Interaction partners of FLAG-tagged DIDO3 in human HEK293T cells

DIDO3 is the longest DIDO isoform. It combines the shared N-terminal PHD-containing region with a SPOC domain that docks onto the C-terminal domain of RNA polymerase II phosphorylated on serine-2, and with a C-terminal disordered region. Full-length 3xFLAG-DIDO3 was transiently overexpressed in HEK293T cells and pulled down with anti-FLAG beads, and its partners were compared with an empty-vector pull-down.

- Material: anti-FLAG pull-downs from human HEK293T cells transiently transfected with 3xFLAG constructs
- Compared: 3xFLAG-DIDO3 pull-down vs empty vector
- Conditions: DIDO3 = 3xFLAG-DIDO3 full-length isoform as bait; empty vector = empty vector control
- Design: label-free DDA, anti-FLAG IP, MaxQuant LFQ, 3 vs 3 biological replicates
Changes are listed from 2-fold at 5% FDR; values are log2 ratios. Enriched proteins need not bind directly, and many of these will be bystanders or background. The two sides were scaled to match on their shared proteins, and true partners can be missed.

Of 890 proteins compared, 110 were enriched.

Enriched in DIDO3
Symbol	Protein	Log2 ratio	Replicates agreeing
MACROH2A1	Core histone macro-H2A.1	+11.1	3/3
DIDO3_exon3		+10.6	3/3
H2AZ2/H2AZ1	Histone H2A.V	+9.5	3/3
POLR2A	DNA-directed RNA polymerase II subunit RPB1	+9.5	3/3
C1QBP	Complement component 1 Q subcomponent-binding protein, mitochondrial	+9.3	3/3
POLR2B	DNA-directed RNA polymerase II subunit RPB2	+8.5	3/3
H2BC11	Histone H2B type 1-J	+6.3	3/3
H2AC14/H2AC12/H2AJ/…	Histone H2A type 1-J	+6.0	3/3
H2BC12	Histone H2B type 1-K	+5.8	3/3
H4C1	Histone H4	+5.6	3/3
CSNK2A2	Casein kinase II subunit alpha'	+5.5	3/3
DEK	Protein DEK	+5.4	3/3
CSNK2A1/CSNK2A3	Casein kinase II subunit alpha	+5.2	3/3
H3C15	Histone H3.2	+5.2	3/3
CSNK2B	Casein kinase II subunit beta	+5.1	3/3
RBBP7	Histone-binding protein RBBP7	+4.2	3/3
POLR2E	DNA-directed RNA polymerases I, II, and III subunit RPABC1	+4.1	3/3
KPNA1	Importin subunit alpha-5	+4.1	3/3
RPL28	Large ribosomal subunit protein eL28	+3.9	3/3
HSPA9	Stress-70 protein, mitochondrial	+3.8	3/3
PARP1	Poly [ADP-ribose] polymerase 1	+3.5	3/3
HIRIP3	HIRA-interacting protein 3	+3.4	3/3
PPP2CA	Serine/threonine-protein phosphatase 2A catalytic subunit alpha isoform	+3.2	3/3
HSPA1B/HSPA1A	Heat shock 70 kDa protein 1B	+3.0	3/3
PSIP1	PC4 and SFRS1-interacting protein	+2.9	3/3
YBX1	Y-box-binding protein 1	+2.9	3/3
PPP2R1A	Serine/threonine-protein phosphatase 2A 65 kDa regulatory subunit A alpha isoform	+2.8	3/3
HSPA5	Endoplasmic reticulum chaperone BiP	+2.8	3/3
CBX5	Chromobox protein homolog 5	+2.7	3/3
HCFC1	Host cell factor 1	+2.7	3/3
HSPA8	Heat shock cognate 71 kDa protein	+2.7	3/3
PPP2R2A	Serine/threonine-protein phosphatase 2A 55 kDa regulatory subunit B alpha isoform	+2.6	3/3
GRN	Progranulin	+2.5	3/3
HSPA4	Heat shock 70 kDa protein 4	+2.5	3/3
HDGFL2	Hepatoma-derived growth factor-related protein 2	+2.4	3/3
ZNF512	Zinc finger protein 512	+2.3	3/3
RBBP4	Histone-binding protein RBBP4	+2.2	3/3
NAP1L1	Nucleosome assembly protein 1-like 1	+2.2	3/3
HSPA4L	Heat shock 70 kDa protein 4L	+2.2	3/3
RPRD2	Regulation of nuclear pre-mRNA domain-containing protein 2	+2.1	3/3
HSPH1	Heat shock protein 105 kDa	+2.0	3/3
ZNF280C	Zinc finger protein 280C	+2.0	3/3
RPL34	Large ribosomal subunit protein eL34	+1.9	3/3
WDR82	WD repeat-containing protein 82	+1.7	3/3
LEO1	RNA polymerase-associated protein LEO1	+1.7	3/3
LRRC59	Leucine-rich repeat-containing protein 59	+1.7	3/3
XRCC6	X-ray repair cross-complementing protein 6	+1.6	3/3
PPM1G	Protein phosphatase 1G	+1.6	3/3
SSRP1	FACT complex subunit SSRP1	+1.6	3/3
SUPT16H	FACT complex subunit SPT16	+1.5	3/3
CBX3	Chromobox protein homolog 3	+1.5	3/3
RPS27A	Ubiquitin-ribosomal protein eS31 fusion protein	+1.4	3/3
SCAF11	Protein SCAF11	+1.4	3/3
RBM3	RNA-binding protein 3	+1.4	3/3
XRCC5	X-ray repair cross-complementing protein 5	+1.3	3/3
RPS17	Small ribosomal subunit protein eS17	+1.3	3/3
SRPK1	SRSF protein kinase 1	+1.3	2/2
PPP1CA	Serine/threonine-protein phosphatase PP1-alpha catalytic subunit	+1.3	3/3
SKIC8	Superkiller complex protein 8	+1.2	3/3
H1-2	Histone H1.2	+1.2	3/3
CHTOP	Chromatin target of PRMT1 protein	+1.2	3/3
RPL7	Large ribosomal subunit protein uL30	+1.2	3/3
MECP2	Methyl-CpG-binding protein 2	+1.2	3/3
HLTF	Helicase-like transcription factor	+1.2	3/3
TUBA1A/TUBA3D/TUBA3C/…	Tubulin alpha-1A chain	+1.2	3/3
PHF3	PHD finger protein 3	+1.2	3/3
CMAS	N-acylneuraminate cytidylyltransferase	+1.1	3/3
AIFM1	Apoptosis-inducing factor 1, mitochondrial	+1.1	3/3
TMED9	Transmembrane emp24 domain-containing protein 9	+1.1	2/2
PKM	Pyruvate kinase PKM	+1.1	3/3
PPP1R10	Serine/threonine-protein phosphatase 1 regulatory subunit 10	+1.1	3/3
SET/SETSIP	Protein SET	+1.0	3/3

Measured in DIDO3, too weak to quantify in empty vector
Gene name	Description	Replicates detected
MACROH2A2	Core histone macro-H2A.2	3/3
CHCHD2/CHCHD2P9	Coiled-coil-helix-coiled-coil-helix domain-containing protein 2	3/3
H2AC6/H2AC25/H2AC4	Histone H2A type 1-C	3/3
SUPT5H	Transcription elongation factor SPT5	3/3
POLR2C	DNA-directed RNA polymerase II subunit RPB3	3/3
BANF1	Barrier-to-autointegration factor	3/3
KPNA3	Importin subunit alpha-4	3/3
HAT1	Histone acetyltransferase type B catalytic subunit	3/3
POLR2I	DNA-directed RNA polymerase II subunit RPB9	3/3
IWS1	Protein IWS1 homolog	3/3
POLR2H	DNA-directed RNA polymerases I, II, and III subunit RPABC3	3/3
ZNF706	Zinc finger protein 706	3/3
H2AX/H2AC1	Histone H2AX	3/3
PARP2	Poly [ADP-ribose] polymerase 2	3/3
CBX1	Chromobox protein homolog 1	3/3
POLR2L	DNA-directed RNA polymerases I, II, and III subunit RPABC5	3/3
CHCHD4	Mitochondrial intermembrane space import and assembly protein 40	3/3
CUL2	Cullin-2	3/3
POLR2D	DNA-directed RNA polymerase II subunit RPB4	3/3
SUPT4H1	Transcription elongation factor SPT4	3/3
POLR2G	DNA-directed RNA polymerase II subunit RPB7	3/3
VAT1	Synaptic vesicle membrane protein VAT-1 homolog	3/3
HP1BP3	Heterochromatin protein 1-binding protein 3	3/3
RPN2	Dolichyl-diphosphooligosaccharide--protein glycosyltransferase subunit 2	3/3
ZNF579	Zinc finger protein 579	3/3
CDK11B	Cyclin-dependent kinase 11B	3/3
XRCC1	DNA repair protein XRCC1	3/3
LSM14B	Protein LSM14 homolog B	3/3
SPTLC1	Serine palmitoyltransferase 1	3/3
GRPEL1	GrpE protein homolog 1, mitochondrial	3/3
POLR2J3/POLR2J2/POLR2J	DNA-directed RNA polymerase II subunit RPB11-b2	3/3
HCFC2	Host cell factor 2	3/3
HMGA2	High mobility group protein HMGI-C	3/3
RTRAF	RNA transcription, translation and transport factor protein	3/3
SF3B6	Splicing factor 3B subunit 6	3/3
XPOT	Exportin-T	3/3
TOP2B	DNA topoisomerase 2-beta	3/3
DCAF1	DDB1- and CUL4-associated factor 1	3/3

Two groups of partners stand out. The first is RNA polymerase II itself (RPB1, RPB2, RPB3, RPB9 and shared subunits) with the elongation factors SPT5, IWS1 and LEO1. The second is a chromatin group of histones, including macroH2A.1 and H2A.Z, together with DEK, RBBP4/7 and casein kinase 2.